# GLYMA_10G258500 (40S ribosomal protein S29) in Glycine max

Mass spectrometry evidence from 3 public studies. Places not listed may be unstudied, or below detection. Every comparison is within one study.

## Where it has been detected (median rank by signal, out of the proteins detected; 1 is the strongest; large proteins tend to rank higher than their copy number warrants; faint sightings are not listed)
radicle — no. 600 of 3100 (1 study)
seed — no. 680 of 3500 (1 study)
alternative protein food — no. 1500 of 4300 (1 study)